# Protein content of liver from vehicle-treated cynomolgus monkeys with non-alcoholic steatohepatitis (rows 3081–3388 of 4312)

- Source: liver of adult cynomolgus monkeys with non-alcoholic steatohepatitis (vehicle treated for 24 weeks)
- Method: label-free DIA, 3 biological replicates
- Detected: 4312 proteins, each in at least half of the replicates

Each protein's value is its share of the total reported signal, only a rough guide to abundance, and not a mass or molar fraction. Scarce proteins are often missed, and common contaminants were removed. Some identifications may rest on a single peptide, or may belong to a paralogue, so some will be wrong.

| id | description | abundance (ppm) | found in |
| --- | --- | --- | --- |
| NXF1 | Uncharacterized protein | 9.8 | 3/3 |
| COG6 | Conserved oligomeric Golgi complex subunit 6 | 9.8 | 3/3 |
| CLEC3B | C-type lectin domain-containing protein | 9.8 | 3/3 |
| ARHGEF7 | Uncharacterized protein | 9.7 | 3/3 |
| A0A2K5V465 | Tyrosine--tRNA ligase | 9.7 | 3/3 |
| ARMH3 | DUF1741 domain-containing protein | 9.7 | 2/3 |
| apolipoprotein[a] | Apolipoprotein[a] protein | 9.7 | 3/3 |
| UBR4 | UBR-type domain-containing protein | 9.7 | 3/3 |
| NUP54 | Uncharacterized protein | 9.7 | 3/3 |
| HDAC6 | UBP-type domain-containing protein | 9.7 | 3/3 |
| KTN1 | Uncharacterized protein | 9.7 | 3/3 |
| PLEKHA6 | PH domain-containing protein | 9.7 | 3/3 |
| SNX8 | PX domain-containing protein | 9.7 | 3/3 |
| EGM_18404 | UDENN domain-containing protein | 9.7 | 3/3 |
| LETM1 | Mitochondrial proton/calcium exchanger protein | 9.7 | 3/3 |
| ENDOD1 | Uncharacterized protein | 9.6 | 3/3 |
| AKT2 | Non-specific serine/threonine protein kinase | 9.6 | 3/3 |
| EGM_13415 | 28S ribosomal protein S18b, mitochondrial | 9.6 | 3/3 |
| MYO6 | Uncharacterized protein | 9.6 | 3/3 |
| EGM_14729 | Mothers against decapentaplegic homolog | 9.6 | 3/3 |
| EGM_15588 | Large ribosomal subunit protein uL22m | 9.6 | 3/3 |
| CC2D1A | Uncharacterized protein | 9.6 | 3/3 |
| A0A2K5V9B1 | Ig-like domain-containing protein | 9.6 | 2/3 |
| EIF1AX | S1-like domain-containing protein | 9.6 | 3/3 |
| POMGNT2 | Fibronectin type-III domain-containing protein | 9.6 | 2/3 |
| EGM_15250 | Aminopeptidase | 9.6 | 3/3 |
| TRMT1 | tRNA (guanine(26)-N(2))-dimethyltransferase | 9.6 | 3/3 |
| ODR4 | Uncharacterized protein | 9.6 | 3/3 |
| PNPLA6 | Uncharacterized protein | 9.5 | 3/3 |
| EGM_14491 | Amidophosphoribosyltransferase | 9.5 | 3/3 |
| ANKRD13A | ANK_REP_REGION domain-containing protein | 9.5 | 3/3 |
| ACBD3 | Uncharacterized protein | 9.5 | 3/3 |
| EGM_01375 | RAB3 GTPase activating non-catalytic protein subunit 2 | 9.5 | 3/3 |
| PTGFRN | Uncharacterized protein | 9.5 | 3/3 |
| NUP153 | Nuclear pore complex protein Nup153 | 9.5 | 2/3 |
| DPAGT1 | Uncharacterized protein | 9.5 | 3/3 |
| EGM_21014 | Sushi domain-containing protein | 9.5 | 3/3 |
| ECE1 | Uncharacterized protein | 9.5 | 3/3 |
| EGM_17623 | Protein NSE2 | 9.5 | 3/3 |
| ADD1 | Aldolase_II domain-containing protein | 9.5 | 2/3 |
| UPF2 | Uncharacterized protein | 9.5 | 3/3 |
| EGM_07555 | Transcription elongation factor spt6 | 9.5 | 2/3 |
| FAM234A | Uncharacterized protein | 9.5 | 3/3 |
| CSDE1 | Uncharacterized protein | 9.5 | 3/3 |
| STX12 | t-SNARE coiled-coil homology domain-containing protein | 9.5 | 3/3 |
| DNAJB1 | J domain-containing protein | 9.5 | 3/3 |
| EGM_13578 | Macro domain-containing protein | 9.4 | 3/3 |
| CRBN | Uncharacterized protein | 9.4 | 2/3 |
| EGM_04153 | Inositol polyphosphate 1-phosphatase | 9.4 | 3/3 |
| THBS1 | Uncharacterized protein | 9.4 | 3/3 |
| SERPINH1 | SERPIN domain-containing protein | 9.4 | 3/3 |
| MFN1 | Dynamin-type G domain-containing protein | 9.4 | 3/3 |
| AGPAT5 | PlsC domain-containing protein | 9.4 | 3/3 |
| IFI35 | Uncharacterized protein | 9.4 | 3/3 |
| TP53I3 | PKS_ER domain-containing protein | 9.4 | 3/3 |
| C8G | Lipocln_cytosolic_FA-bd_dom domain-containing protein | 9.4 | 3/3 |
| MRPL19 | Uncharacterized protein | 9.4 | 3/3 |
| EGM_20690 | Signal transducer and activator of transcription | 9.4 | 3/3 |
| CASK | Uncharacterized protein | 9.4 | 3/3 |
| MAP1S | Uncharacterized protein | 9.3 | 3/3 |
| HIKESHI | DUF775 domain-containing protein | 9.3 | 3/3 |
| DES | Desmin | 9.3 | 3/3 |
| A0A2K5UTY2 | Microtubule-associated protein | 9.3 | 3/3 |
| HSD11B2 | Uncharacterized protein | 9.3 | 2/3 |
| SIRT5 | NAD-dependent protein deacylase sirtuin-5, mitochondrial | 9.3 | 3/3 |
| UBQLN1 | Uncharacterized protein | 9.3 | 3/3 |
| ASPG | ANK_REP_REGION domain-containing protein | 9.3 | 3/3 |
| HK3 | Uncharacterized protein | 9.2 | 3/3 |
| NUP210 | BIG2 domain-containing protein | 9.2 | 3/3 |
| G7PDI5 | Interferon-induced protein with tetratricopeptide repeats 5 | 9.2 | 3/3 |
| CXorf38 | Uncharacterized protein | 9.2 | 3/3 |
| EGM_15898 | Leucine-rich repeat-containing protein 57 | 9.2 | 3/3 |
| EEF1D | Elongation factor 1-delta | 9.2 | 3/3 |
| DLG1 | Uncharacterized protein | 9.2 | 3/3 |
| EGM_16203 | 5-formyltetrahydrofolate cyclo-ligase | 9.2 | 3/3 |
| EGM_00898 | Chloride channel CLIC-like protein 1 | 9.2 | 3/3 |
| USE1 | Uncharacterized protein | 9.1 | 3/3 |
| SERPINA10 | SERPIN domain-containing protein | 9.1 | 3/3 |
| PNPLA7 | Uncharacterized protein | 9.1 | 3/3 |
| PITPNA | Uncharacterized protein | 9.1 | 3/3 |
| YKT6 | Uncharacterized protein | 9.1 | 3/3 |
| EGM_02103 | Cell cycle-related and expression-elevated protein in tumor | 9.1 | 3/3 |
| TAOK3 | Protein kinase domain-containing protein | 9.1 | 3/3 |
| GMPS | Uncharacterized protein | 9.1 | 3/3 |
| EGM_18888 | UDP-N-acetylglucosamine--peptide N-acetylglucosaminyltransferase 110 kDa subunit | 9.1 | 2/3 |
| Ndrg1 | Protein NDRG1 | 9.1 | 3/3 |
| EEA1 | Uncharacterized protein | 9 | 3/3 |
| RMDN2 | Regulator of microtubule dynamics protein 2 | 9 | 3/3 |
| A0A2K5WYT6 | SH3 domain-containing protein | 9 | 3/3 |
| EGM_05810 | Protein SAAL1 | 9 | 3/3 |
| PLA2G15 | Uncharacterized protein | 9 | 2/3 |
| SLC6A11 | Uncharacterized protein | 9 | 3/3 |
| IDI1 | Isopentenyl-diphosphate Delta-isomerase 1 | 9 | 3/3 |
| EGM_19374 | Chloride intracellular channel protein | 9 | 3/3 |
| A0A2K5WC76 | RNA-binding protein 14 | 9 | 3/3 |
| A0A2K5VN00 | Serum amyloid A protein | 9 | 3/3 |
| ABCC3 | Uncharacterized protein | 9 | 3/3 |
| MOCS2 | Molybdopterin synthase catalytic subunit | 9 | 3/3 |
| SFXN2 | Sidoreflexin | 9 | 3/3 |
| EGM_09890 | Serine/threonine-protein phosphatase | 9 | 3/3 |
| PEX1 | Uncharacterized protein | 9 | 3/3 |
| MRPS18A | Uncharacterized protein | 9 | 3/3 |
| PEX3 | Peroxisomal biogenesis factor 3 | 9 | 3/3 |
| EXOC8 | Exocyst complex component 8 | 9 | 3/3 |
| CLK2 | Secretory carrier-associated membrane protein | 8.9 | 3/3 |
| SLC25A24 | Uncharacterized protein | 8.9 | 3/3 |
| PPP2R5D | Serine/threonine-protein phosphatase 2A 56 kDa regulatory subunit | 8.9 | 3/3 |
| FAM120B | Uncharacterized protein | 8.9 | 3/3 |
| ICAM3 | Uncharacterized protein | 8.9 | 2/3 |
| MRPL39 | Uncharacterized protein | 8.9 | 3/3 |
| RETSAT | All-trans-retinol 13,14-reductase | 8.9 | 3/3 |
| ADSS | Adenylosuccinate synthetase isozyme 2 | 8.9 | 3/3 |
| PXN | Uncharacterized protein | 8.8 | 3/3 |
| SLC12A4 | Uncharacterized protein | 8.8 | 3/3 |
| SDHAF2 | Succinate dehydrogenase assembly factor 2, mitochondrial | 8.8 | 3/3 |
| SORBS2 | Uncharacterized protein | 8.8 | 3/3 |
| PAFAH2 | Platelet-activating factor acetylhydrolase | 8.8 | 3/3 |
| A0A2K5USW4 | Acylphosphatase | 8.8 | 3/3 |
| EGM_16380 | FACT complex subunit | 8.8 | 3/3 |
| EGM_16760 | Serine/arginine-rich splicing factor 5 | 8.8 | 3/3 |
| SGTA | TPR_REGION domain-containing protein | 8.8 | 3/3 |
| VIL1 | HP domain-containing protein | 8.8 | 3/3 |
| CLINT1 | ENTH domain-containing protein | 8.8 | 3/3 |
| PDE4DIP | NBPF domain-containing protein | 8.8 | 3/3 |
| EGM_08321 | Lambda-crystallin-like protein | 8.8 | 3/3 |
| RPA2 | RPA_C domain-containing protein | 8.8 | 3/3 |
| LTN1 | RING-type domain-containing protein | 8.8 | 3/3 |
| A0A2K5WA38 | Chromodomain-helicase-DNA-binding protein 4 | 8.8 | 3/3 |
| NMRK1 | Uncharacterized protein | 8.8 | 3/3 |
| MAP2K3 | Protein kinase domain-containing protein | 8.8 | 3/3 |
| EGM_18040 | Catechol O-methyltransferase domain-containing protein 1 | 8.8 | 3/3 |
| MRPL9 | RIBOSOMAL_L9 domain-containing protein | 8.8 | 3/3 |
| EPX | Uncharacterized protein | 8.8 | 3/3 |
| DNLZ | DNL-type domain-containing protein | 8.7 | 2/3 |
| HGS | Hepatocyte growth factor-regulated tyrosine kinase substrate | 8.7 | 3/3 |
| TIPRL | Uncharacterized protein | 8.7 | 3/3 |
| A0A2K5WM01 | Skp1_POZ domain-containing protein | 8.7 | 3/3 |
| DIS3 | Uncharacterized protein | 8.7 | 3/3 |
| SEH1L | Uncharacterized protein | 8.7 | 3/3 |
| PRPF4 | WD_REPEATS_REGION domain-containing protein | 8.7 | 3/3 |
| ARMC6 | Uncharacterized protein | 8.7 | 3/3 |
| FN3KRP | Uncharacterized protein | 8.7 | 3/3 |
| EGM_13088 | AIG1-type G domain-containing protein | 8.7 | 2/3 |
| TAPBPL | Uncharacterized protein | 8.7 | 3/3 |
| KIF13B | Uncharacterized protein | 8.7 | 3/3 |
| DPY30 | Uncharacterized protein | 8.6 | 3/3 |
| EGM_10375 | ADP-ribosylhydrolase ARH1 | 8.6 | 3/3 |
| B3GLCT | Uncharacterized protein | 8.6 | 3/3 |
| IFIT2 | TPR_REGION domain-containing protein | 8.6 | 3/3 |
| CCDC51 | Uncharacterized protein | 8.6 | 3/3 |
| EGM_13018 | Small ribosomal subunit protein mS33 | 8.6 | 3/3 |
| OASL | Uncharacterized protein | 8.6 | 3/3 |
| ACTR10 | Uncharacterized protein | 8.6 | 3/3 |
| KIF1B | Kinesin family member 1B | 8.6 | 3/3 |
| EGM_13087 | GTPase IMAP family member 8 | 8.6 | 3/3 |
| EGM_20136 | U6 snRNA-associated Sm-like protein LSm2 | 8.6 | 3/3 |
| MRPL20 | Uncharacterized protein | 8.6 | 3/3 |
| UROS | HEM4 domain-containing protein | 8.6 | 2/3 |
| CAVIN1 | Uncharacterized protein | 8.6 | 3/3 |
| STRN3 | WD_REPEATS_REGION domain-containing protein | 8.6 | 3/3 |
| RMC1 | Mic1 domain-containing protein | 8.6 | 3/3 |
| EGM_01293 | Protoporphyrinogen oxidase | 8.6 | 3/3 |
| RAD21 | Uncharacterized protein | 8.5 | 2/3 |
| TBXAS1 | Thromboxane-A synthase | 8.5 | 3/3 |
| DPY19L1 | Uncharacterized protein | 8.5 | 3/3 |
| ASPSCR1 | UBX domain-containing protein | 8.5 | 3/3 |
| GLYR1 | PWWP domain-containing protein | 8.5 | 2/3 |
| A0A2K5V0A8 | GB1/RHD3-type G domain-containing protein | 8.5 | 3/3 |
| NT5C3B | 5'-nucleotidase | 8.5 | 3/3 |
| Q4R5M1 | Brain cDNA, clone: QccE-13766, similar to human transferrin (TF) | 8.5 | 3/3 |
| KLC4 | TPR_REGION domain-containing protein | 8.5 | 3/3 |
| RENBP | Uncharacterized protein | 8.5 | 3/3 |
| EGM_18049 | MHD domain-containing protein | 8.4 | 3/3 |
| FAM98C | Uncharacterized protein | 8.4 | 3/3 |
| EGM_06612 | N-terminal Xaa-Pro-Lys N-methyltransferase 1 | 8.4 | 3/3 |
| GLB1L | Beta-galactosidase-1-like protein | 8.4 | 2/3 |
| A0A2K5W5Q9 | Fibrinogen C-terminal domain-containing protein | 8.4 | 2/3 |
| CYP2C18 | unspecific monooxygenase | 8.4 | 3/3 |
| NUP88 | Uncharacterized protein | 8.4 | 3/3 |
| SRSF9 | Uncharacterized protein | 8.4 | 3/3 |
| A0A2K5WS68 | Protein kinase domain-containing protein | 8.4 | 2/3 |
| DGLUCY | DUF4392 domain-containing protein | 8.4 | 2/3 |
| APBB1IP | Uncharacterized protein | 8.4 | 2/3 |
| THRAP3 | Uncharacterized protein | 8.4 | 3/3 |
| GPLD1 | Zn_dep_PLPC domain-containing protein | 8.4 | 3/3 |
| SORBS1 | Uncharacterized protein | 8.4 | 2/3 |
| EML1 | Uncharacterized protein | 8.4 | 3/3 |
| EGM_00680 | AA_TRNA_LIGASE_II domain-containing protein | 8.4 | 3/3 |
| CD151 | Tetraspanin | 8.4 | 3/3 |
| A0A2K5TNU5 | AAA domain-containing protein | 8.4 | 3/3 |
| RELCH | LisH domain-containing protein | 8.3 | 3/3 |
| ANKRD28 | ANK_REP_REGION domain-containing protein | 8.3 | 3/3 |
| MACF1 | Uncharacterized protein | 8.3 | 3/3 |
| EGM_20375 | ATP-binding cassette sub-family C member 10 | 8.3 | 2/3 |
| FCHO2 | Uncharacterized protein | 8.3 | 3/3 |
| CLASP1 | Uncharacterized protein | 8.3 | 3/3 |
| POFUT2 | Uncharacterized protein | 8.3 | 3/3 |
| EXOC5 | Uncharacterized protein | 8.3 | 3/3 |
| EGM_05363 | Peptidylprolyl isomerase | 8.3 | 3/3 |
| A0A2K5WQD7 | Pseudouridine-5'-phosphatase | 8.3 | 3/3 |
| G7P429 | NADH dehydrogenase [ubiquinone] 1 alpha subcomplex assembly factor 4 | 8.3 | 3/3 |
| EGM_01963 | Prefoldin subunit 4 | 8.3 | 2/3 |
| CAMK2G | Protein kinase domain-containing protein | 8.3 | 3/3 |
| OGFR | OGFr_N domain-containing protein | 8.3 | 3/3 |
| PRKCA | Protein kinase C | 8.2 | 2/3 |
| PPM1F | PPM-type phosphatase domain-containing protein | 8.2 | 3/3 |
| CNOT9 | CCR4-NOT transcription complex subunit 9 | 8.2 | 3/3 |
| MRE11 | Double-strand break repair protein | 8.2 | 3/3 |
| HIP1R | Uncharacterized protein | 8.2 | 3/3 |
| TREH | Trehalase | 8.2 | 3/3 |
| NAP1L4 | Uncharacterized protein | 8.2 | 3/3 |
| DFFA | CIDE-N domain-containing protein | 8.2 | 3/3 |
| EGM_07732 | Target of myb1 like 1 membrane trafficking protein | 8.2 | 3/3 |
| EGM_19584 | KOW domain-containing protein | 8.2 | 3/3 |
| IGKV2D-26 | Immunoglobulin kappa variable 2D-26 | 8.1 | 3/3 |
| TIMMDC1 | Uncharacterized protein | 8.1 | 3/3 |
| A0A2K5VYB7 | L-type lectin-like domain-containing protein | 8.1 | 3/3 |
| DHX29 | ATP-dependent RNA helicase DHX29 | 8.1 | 3/3 |
| A0A2K5VI24 | Uncharacterized protein | 8.1 | 3/3 |
| GLG1 | Uncharacterized protein | 8.1 | 3/3 |
| HMBS | Uncharacterized protein | 8.1 | 3/3 |
| I7GLV6 | Macaca fascicularis brain cDNA clone: QtrA-10253, similar to human glutamate dehydrogenase 1 (GLUD1), mRNA, RefSeq: NM_005271.1 | 8.1 | 3/3 |
| GRSF1 | Uncharacterized protein | 8.1 | 3/3 |
| SH3GL2 | BAR domain-containing protein | 8.1 | 3/3 |
| TBCD | TFCD_C domain-containing protein | 8.1 | 3/3 |
| BNIP1 | Uncharacterized protein | 8.1 | 3/3 |
| EGM_16187 | Aminoglycoside phosphotransferase domain-containing protein 1 | 8.1 | 3/3 |
| RANBP2 | Uncharacterized protein | 8.1 | 3/3 |
| EGM_18212 | RING-CH-type domain-containing protein | 8 | 3/3 |
| EGM_16721 | Nesprin-2 | 8 | 3/3 |
| TSNAX | Translin-associated protein X | 8 | 3/3 |
| A0A2K5UBL6 | Histamine N-methyltransferase | 8 | 3/3 |
| A0A2K5TMV3 | CAP-Gly domain-containing protein | 8 | 3/3 |
| NFKB1 | Uncharacterized protein | 8 | 2/3 |
| PTGIS | Prostacyclin synthase | 8 | 3/3 |
| EGM_09007 | DNA-directed RNA polymerases I, II, and III subunit RPABC1 | 8 | 3/3 |
| DDX46 | Uncharacterized protein | 8 | 3/3 |
| PLBD2 | Phospholipase B-like | 8 | 3/3 |
| G7Q2M9 | RRM domain-containing protein | 8 | 3/3 |
| HAX1 | HCLS1-associated protein X-1 | 8 | 3/3 |
| EGM_21092 | Replication protein A subunit | 8 | 3/3 |
| GTF2I | Uncharacterized protein | 8 | 3/3 |
| EGM_15234 | Protein FAM172A | 8 | 3/3 |
| A0A2K5VJV0 | KH domain-containing protein | 8 | 3/3 |
| BORCS6 | Uncharacterized protein | 8 | 3/3 |
| CELF1 | Uncharacterized protein | 8 | 3/3 |
| EGM_09272 | ANK_REP_REGION domain-containing protein | 7.9 | 3/3 |
| EGM_05979 | Ribonucleoside-diphosphate reductase | 7.9 | 2/3 |
| ASF1A | Uncharacterized protein | 7.9 | 2/3 |
| ABCG5 | ABC transporter domain-containing protein | 7.9 | 3/3 |
| A0A2K5VW38 | Olfactomedin-like domain-containing protein | 7.9 | 2/3 |
| UBA2 | SUMO-activating enzyme subunit 2 | 7.9 | 3/3 |
| ESRP2 | Uncharacterized protein | 7.9 | 3/3 |
| EGM_08592 | AIG2-like domain-containing protein 1 | 7.9 | 3/3 |
| ANK1 | Uncharacterized protein | 7.9 | 3/3 |
| CRLS1 | Uncharacterized protein | 7.9 | 3/3 |
| EGM_14375 | 39S ribosomal protein L1, mitochondrial | 7.9 | 3/3 |
| PTPRD | Uncharacterized protein | 7.9 | 3/3 |
| EGM_16259 | Interferon-stimulated gene 20 kDa protein | 7.9 | 3/3 |
| ATP6V1D | Uncharacterized protein | 7.8 | 3/3 |
| FASTKD2 | RAP domain-containing protein | 7.8 | 3/3 |
| EGM_01957 | Cleavage stimulation factor 50 kDa subunit | 7.8 | 3/3 |
| MIOS | zinc_ribbon_16 domain-containing protein | 7.8 | 3/3 |
| EPS15L1 | Uncharacterized protein | 7.8 | 3/3 |
| EGM_08669 | Tubulin beta chain | 7.8 | 3/3 |
| A0A2K5UIQ5 | Ig-like domain-containing protein | 7.8 | 2/3 |
| LSR | Ig-like domain-containing protein | 7.8 | 3/3 |
| TNFAIP2 | Uncharacterized protein | 7.8 | 3/3 |
| PGM2L1 | Uncharacterized protein | 7.8 | 3/3 |
| PCYT1A | CTP_transf_like domain-containing protein | 7.8 | 3/3 |
| A0A2K5UXW3 | USP domain-containing protein | 7.8 | 3/3 |
| TAP1 | Uncharacterized protein | 7.8 | 3/3 |
| CYP20A1 | Cytochrome P450 20A1 | 7.8 | 3/3 |
| A0A2K5X578 | Ubiquitin-like domain-containing protein | 7.7 | 3/3 |
| PPP1CB | Serine/threonine-protein phosphatase | 7.7 | 3/3 |
| I7G9F8 | Macaca fascicularis brain cDNA clone: QorA-11684, similar to human heat shock 70kDa protein 8 (HSPA8), transcript variant1, mRNA, RefSeq: NM_006597.3 | 7.7 | 3/3 |
| PAK2 | Non-specific serine/threonine protein kinase | 7.7 | 3/3 |
| RHOT2 | Mitochondrial Rho GTPase | 7.7 | 3/3 |
| CMA1 | Chymase | 7.7 | 2/3 |
| MAN2B2 | Alpha-mannosidase | 7.7 | 3/3 |
| EGM_05153 | Ig-like domain-containing protein | 7.7 | 3/3 |
| NID1 | Uncharacterized protein | 7.6 | 3/3 |
| VPS13A | Intermembrane lipid transfer protein VPS13A | 7.6 | 3/3 |
| MRPL37 | Uncharacterized protein | 7.6 | 3/3 |
| ALDOC | Fructose-bisphosphate aldolase C | 7.6 | 3/3 |
| CD2AP | Uncharacterized protein | 7.6 | 3/3 |
| EGM_08053 | ATP-dependent RNA helicase DDX42 | 7.6 | 3/3 |
| TMPO | Uncharacterized protein | 7.6 | 3/3 |
| EGM_20132 | Sialidase-1 | 7.6 | 3/3 |
| MAPK14 | Mitogen-activated protein kinase | 7.6 | 3/3 |
| MRPL49 | Large ribosomal subunit protein mL49 | 7.5 | 3/3 |
| MAP2K4 | Protein kinase domain-containing protein | 7.5 | 3/3 |
| LLGL2 | LLGL domain-containing protein | 7.5 | 3/3 |
| EGM_05981 | Peptidase S59 domain-containing protein | 7.5 | 3/3 |
| EGM_00418 | FABP domain-containing protein | 7.5 | 3/3 |
| A0A2K5UFR8 | RNAse_Pc domain-containing protein | 7.5 | 3/3 |
| HERC4 | HECT domain-containing protein | 7.5 | 3/3 |
| A0A2K5WV41 | J domain-containing protein | 7.5 | 3/3 |
| EGM_17590 | 39S ribosomal protein L13, mitochondrial | 7.5 | 3/3 |
| EGM_12046 | Carbonic anhydrase 5A, mitochondrial | 7.5 | 3/3 |
| AFDN | Uncharacterized protein | 7.5 | 3/3 |
| SCYL1 | Protein kinase domain-containing protein | 7.5 | 3/3 |
| TOR1A | Torsin-1A | 7.4 | 3/3 |
| EPB41L5 | FERM domain-containing protein | 7.4 | 3/3 |
| RANBP3 | Ran-binding protein 3 | 7.4 | 3/3 |
| EGM_12186 | Down syndrome critical region protein A | 7.4 | 3/3 |
| EGM_04613 | RRM domain-containing protein | 7.4 | 3/3 |
| EGM_12315 | Proteasome assembly chaperone 3 | 7.4 | 3/3 |